Title: Drosophila melanogaster Ubc4 – Ubiquitin-conjugating enzyme E2-22 kDa

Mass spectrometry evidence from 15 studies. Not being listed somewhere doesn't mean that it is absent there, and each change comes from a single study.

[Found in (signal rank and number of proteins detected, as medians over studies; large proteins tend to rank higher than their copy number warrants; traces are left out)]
• preblastoderm embryo extract — no. 320 of 2500 (1 study)
• testis — no. 1000 of 5700 (1 study)
• embryo — no. 780 of 1600 (1 study)
• whole body — no. 1500 of 4900 (2 studies, 1400 to 1600)
• S2 cells (Drosophila melanogaster with Cricket paralysis virus) — no. 940 of 1400 (1 study)
• midgut — no. 1300 of 2400 (1 study)
• larva — no. 1900 of 5100 (2 studies, 1400 to 2400)
• prepupa — no. 2300 of 6900 (1 study)
• head — no. 2300 of 5300 (3 studies, 1700 to 2600)
• S2R+ cells — no. 2600 of 4200 (1 study)

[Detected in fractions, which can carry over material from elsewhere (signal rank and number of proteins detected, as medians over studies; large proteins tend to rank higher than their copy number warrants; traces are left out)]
• S2 cells, lipid droplets — no. 1000 of 4100 (1 study)
• L2-4 cells, cytoplasm — no. 930 of 3300 (1 study)

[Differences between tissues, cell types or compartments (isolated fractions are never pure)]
• jump muscle vs flight muscle — Drosophila melanogaster — 1.4x higher (n=2)